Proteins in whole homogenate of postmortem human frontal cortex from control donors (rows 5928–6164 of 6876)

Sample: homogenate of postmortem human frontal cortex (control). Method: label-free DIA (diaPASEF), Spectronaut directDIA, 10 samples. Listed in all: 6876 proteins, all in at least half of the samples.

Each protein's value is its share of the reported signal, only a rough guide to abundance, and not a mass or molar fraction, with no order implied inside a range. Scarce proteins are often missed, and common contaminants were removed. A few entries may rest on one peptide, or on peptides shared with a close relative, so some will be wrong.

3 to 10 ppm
symbol	description
ABCA2	ATP-binding cassette sub-family A member 2
ABCA8	ABC-type organic anion transporter ABCA8
ABCB1	ATP-dependent translocase ABCB1
ABTB3	Ankyrin repeat- and BTB/POZ domain-containing protein 3
ACADL	Long-chain specific acyl-CoA dehydrogenase, mitochondrial
ACTL6B	Actin-like protein 6B
AGBL4	Cytosolic carboxypeptidase 6
AKAP1	A-kinase anchor protein 1, mitochondrial
AKAP9	A-kinase anchor protein 9
ALG1	Chitobiosyldiphosphodolichol beta-mannosyltransferase
ALG9	Alpha-1,2-mannosyltransferase ALG9
AMY1B/AMY1C/AMY1A	Alpha-amylase 1B
ANAPC1	Anaphase-promoting complex subunit 1
ANAPC10	Anaphase-promoting complex subunit 10
ANAPC2	Anaphase-promoting complex subunit 2
ANKRD28	Serine/threonine-protein phosphatase 6 regulatory ankyrin repeat subunit A
ANO10	Anoctamin-10
AP5S1	AP-5 complex subunit sigma-1
ARID1A	AT-rich interactive domain-containing protein 1A
ATXN3	Ataxin-3
BAIAP2L2	BAR/IMD domain-containing adapter protein 2-like 2
BBS1	BBSome complex member BBS1
BBS9	Protein PTHB1
BIRC2	Baculoviral IAP repeat-containing protein 2
BIRC6	Dual E2 ubiquitin-conjugating enzyme/E3 ubiquitin-protein ligase BIRC6
BLOC1S5	Biogenesis of lysosome-related organelles complex 1 subunit 5
BLTP1	Bridge-like lipid transfer protein family member 1
BLTP3A	Bridge-like lipid transfer protein family member 3A
BMI1	Polycomb complex protein BMI-1
BMPER	BMP-binding endothelial regulator protein
BRAP	BRCA1-associated protein
BRIX1	Ribosome biogenesis protein BRX1 homolog
CCDC12	Coiled-coil domain-containing protein 12
CCNYL1	Cyclin-Y-like protein 1
CCT6B	T-complex protein 1 subunit zeta-2
CDC73	Parafibromin
CGGBP1	CGG triplet repeat-binding protein 1
CHAMP1	Chromosome alignment-maintaining phosphoprotein 1
CHRD	Chordin
CHRM1	Muscarinic acetylcholine receptor M1
CLCC1	Chloride channel CLIC-like protein 1
CLIC2	Chloride intracellular channel protein 2
CLMN	Calmin
CMC4	Cx9C motif-containing protein 4
CNNM1	Metal transporter CNNM1
CNTN5	Contactin-5
COBLL1	Cordon-bleu protein-like 1
COG4	Conserved oligomeric Golgi complex subunit 4
COL6A2	Collagen alpha-2(VI) chain
COQ10A	Coenzyme Q-binding protein COQ10 homolog A, mitochondrial
COX7A1	Cytochrome c oxidase subunit 7A1, mitochondrial
CPD	Carboxypeptidase D
CRTC3	CREB-regulated transcription coactivator 3
CSAD	Cysteine sulfinic acid decarboxylase
CSPG4	Chondroitin sulfate proteoglycan 4
CSTF2T	Cleavage stimulation factor subunit 2 tau variant
CTBS	Di-N-acetylchitobiase
CTU2	Cytoplasmic tRNA 2-thiolation protein 2
CUL7	Cullin-7
CUL9	Cullin-9
CXorf38	Uncharacterized protein CXorf38
DCAF11	DDB1- and CUL4-associated factor 11
DCUN1D2	DCN1-like protein 2
DENND6B	Protein DENND6B
DHX16	Pre-mRNA-splicing factor ATP-dependent RNA helicase DHX16
DNAAF9	Dynein axonemal assembly factor 9
DNAJC12	DnaJ homolog subfamily C member 12
DNLZ	DNL-type zinc finger protein
DNMT1	DNA (cytosine-5)-methyltransferase 1
DTD2	D-aminoacyl-tRNA deacylase 2
DTNB	Dystrobrevin beta
DUSP23	Dual specificity protein phosphatase 23
DYSF	Dysferlin
DZIP3	E3 ubiquitin-protein ligase DZIP3
EBP	3-beta-hydroxysteroid-Delta(8),Delta(7)-isomerase
EEPD1	Endonuclease/exonuclease/phosphatase family domain-containing protein 1
EIF2AK4	eIF-2-alpha kinase GCN2
EIF4EBP1	Eukaryotic translation initiation factor 4E-binding protein 1
EPS8L2	Epidermal growth factor receptor kinase substrate 8-like protein 2
ERBIN	Erbin
ERMP1	Endoplasmic reticulum metallopeptidase 1
EVI2A	Protein EVI2A
FAM210A	Protein FAM210A
FANCA	Fanconi anemia group A protein
FBLN2	Fibulin-2
FBXL8	F-box/LRR-repeat protein 8
FBXW7	F-box/WD repeat-containing protein 7
FDX2	Ferredoxin-2, mitochondrial
FLYWCH2	FLYWCH family member 2
GAB2	GRB2-associated-binding protein 2
GIGYF2	GRB10-interacting GYF protein 2
GLE1	mRNA export factor GLE1
GOLGB1	Golgin subfamily B member 1
GON7	EKC/KEOPS complex subunit GON7
GPATCH11	G patch domain-containing protein 11
GPR155	Lysosomal cholesterol signaling protein
GPSM1	G-protein-signaling modulator 1
GREM2	Gremlin-2
GTF3C5	General transcription factor 3C polypeptide 5
HAPLN3	Hyaluronan and proteoglycan link protein 3
HCFC2	Host cell factor 2
HEATR3	HEAT repeat-containing protein 3
HHATL	Protein-cysteine N-palmitoyltransferase HHAT-like protein
HHIP	Hedgehog-interacting protein
HK2	Hexokinase-2
HMGN3	High mobility group nucleosome-binding domain-containing protein 3
HMGN5	High mobility group nucleosome-binding domain-containing protein 5
HOMER3	Homer protein homolog 3
HYCC1	Hyccin
IFIT2	Interferon-induced protein with tetratricopeptide repeats 2
IGF2R	Cation-independent mannose-6-phosphate receptor
IGSF1	Immunoglobulin superfamily member 1
ILDR2	Immunoglobulin-like domain-containing receptor 2
ITPR2	Inositol 1,4,5-trisphosphate-gated calcium channel ITPR2
IVNS1ABP	Influenza virus NS1A-binding protein
JAK1	Tyrosine-protein kinase JAK1
KCTD4	BTB/POZ domain-containing protein KCTD4
KLHL22	Kelch-like protein 22
KLKB1	Plasma kallikrein
KNDC1	Kinase non-catalytic C-lobe domain-containing protein 1
LAMB1	Laminin subunit beta-1
LBR	Delta(14)-sterol reductase LBR
LRRC8C	Volume-regulated anion channel subunit LRRC8C
LTN1	E3 ubiquitin-protein ligase listerin
MAST3	Microtubule-associated serine/threonine-protein kinase 3
MCF2L	Guanine nucleotide exchange factor DBS
MCUR1	Mitochondrial calcium uniporter regulator 1
MED24	Mediator of RNA polymerase II transcription subunit 24
MRPL30	Large ribosomal subunit protein uL30m
MRPL32	Large ribosomal subunit protein bL32m
MRPL42	Large ribosomal subunit protein mL42
MRPL52	Large ribosomal subunit protein mL52
MRPS17	Small ribosomal subunit protein uS17m
MSH2	DNA mismatch repair protein Msh2
MSI1	RNA-binding protein Musashi homolog 1
MT-CO1	Cytochrome c oxidase subunit 1
MT-ND6	NADH-ubiquinone oxidoreductase chain 6
MTPAP	Poly(A) RNA polymerase, mitochondrial
MUC5B	Mucin-5B
MXRA7	Matrix-remodeling-associated protein 7
MYCBP2	E3 ubiquitin-protein ligase MYCBP2
NAT14	Probable N-acetyltransferase 14
NDUFAF1	Complex I intermediate-associated protein 30, mitochondrial
NFIC	Nuclear factor 1 C-type
NHSL3	NHS-like protein 3
NUB1	NEDD8 ultimate buster 1
NUMA1	Nuclear mitotic apparatus protein 1
NUP43	Nucleoporin Nup43
OPALIN	Opalin
OSBPL11	Oxysterol-binding protein-related protein 11
PAPOLA	Poly(A) polymerase alpha
PCDHB4	Protocadherin beta-4
PCDHGC5	Protocadherin gamma-C5
PCNX1	Pecanex-like protein 1
PDGFRB	Platelet-derived growth factor receptor beta
PES1	Pescadillo homolog
PEX19	Peroxisomal biogenesis factor 19
PHYH	Phytanoyl-CoA dioxygenase, peroxisomal
PKIG	cAMP-dependent protein kinase inhibitor gamma
PKP2	Plakophilin-2
PLOD3	Multifunctional procollagen lysine hydroxylase and glycosyltransferase LH3
POGLUT3	Protein O-glucosyltransferase 3
POLR3C	DNA-directed RNA polymerase III subunit RPC3
POLR3D	DNA-directed RNA polymerase III subunit RPC4
POU3F3/POU3F4	POU domain, class 3, transcription factor 3
PPP1R16B	Protein phosphatase 1 regulatory inhibitor subunit 16B
PPP1R37	Protein phosphatase 1 regulatory subunit 37
PTDSS2	Phosphatidylserine synthase 2
PTPN6	Tyrosine-protein phosphatase non-receptor type 6
PTPRM	Receptor-type tyrosine-protein phosphatase mu
PTTG1IP	Pituitary tumor-transforming gene 1 protein-interacting protein
PUSL1	tRNA pseudouridine synthase-like 1
RAB3IL1	Guanine nucleotide exchange factor for Rab-3A
RBM15B	Putative RNA-binding protein 15B
RBM45	RNA-binding protein 45
RFC4	Replication factor C subunit 4
RFX5	DNA-binding protein RFX5
RHBDD2	Rhomboid domain-containing protein 2
RHOBTB3	Rho-related BTB domain-containing protein 3
RHOF	Rho-related GTP-binding protein RhoF
RILPL1	RILP-like protein 1
RNF170	E3 ubiquitin-protein ligase RNF170
RPRD2	Regulation of nuclear pre-mRNA domain-containing protein 2
S100A2	Protein S100-A2
S1PR1	Sphingosine 1-phosphate receptor 1
SAP30BP	SAP30-binding protein
SEC11A	Signal peptidase complex catalytic subunit SEC11A
SEPHS2	Selenide, water dikinase 2
SH2D3C	SH2 domain-containing protein 3C
SH3BP2	SH3 domain-binding protein 2
SHISA9	Protein shisa-9
SIPA1L3	Signal-induced proliferation-associated 1-like protein 3
SLCO3A1	Solute carrier organic anion transporter family member 3A1
SNX14	Sorting nexin-14
SNX29	Sorting nexin-29
SOX2	Transcription factor SOX-2
SPAG1	Sperm-associated antigen 1
SPATS2	Spermatogenesis-associated serine-rich protein 2
SPTLC1	Serine palmitoyltransferase 1
SSU72	RNA polymerase II subunit A C-terminal domain phosphatase SSU72
STK11IP	Serine/threonine-protein kinase 11-interacting protein
STX18	Syntaxin-18
TBC1D2B	TBC1 domain family member 2B
TCEAL1	Transcription elongation factor A protein-like 1
TDRD3	Tudor domain-containing protein 3
TESPA1	Protein TESPA1
TGOLN2	Trans-Golgi network integral membrane protein 2
THBS4	Thrombospondin-4
TIMM21	Mitochondrial import inner membrane translocase subunit Tim21
TMBIM1	Protein lifeguard 3
TMCO1	Calcium load-activated calcium channel
TMEM38A	Trimeric intracellular cation channel type A
TNFAIP1	BTB/POZ domain-containing adapter for CUL3-mediated RhoA degradation protein 2
TNXB	Tenascin-X
TOMM22	Mitochondrial import receptor subunit TOM22 homolog
TP53BP2	Apoptosis-stimulating of p53 protein 2
TPK1	Thiamine pyrophosphokinase 1
TRMT2A	tRNA (uracil-5-)-methyltransferase homolog A
TRPM3	Transient receptor potential cation channel subfamily M member 3
TSPAN14	Tetraspanin-14
TSPYL5	Testis-specific Y-encoded-like protein 5
UBE2Q1	Ubiquitin-conjugating enzyme E2 Q1
UPRT	Uracil phosphoribosyltransferase homolog
VPS37A	Vacuolar protein sorting-associated protein 37A
VPS41	Vacuolar protein sorting-associated protein 41 homolog
VWA7	von Willebrand factor A domain-containing protein 7
WDFY2	WD repeat and FYVE domain-containing protein 2
WDSUB1	WD repeat, SAM and U-box domain-containing protein 1
WFIKKN2	WAP, Kazal, immunoglobulin, Kunitz and NTR domain-containing protein 2
WWOX	WW domain-containing oxidoreductase
XPO6	Exportin-6
ZC3H12C	Probable ribonuclease ZC3H12C
ZC3H7A	Zinc finger CCCH domain-containing protein 7A
ZC3HC1	Zinc finger C3HC-type protein 1
ZDHHC8	Palmitoyltransferase ZDHHC8
ZMYM3	Zinc finger MYM-type protein 3
ZNF598	E3 ubiquitin-protein ligase ZNF598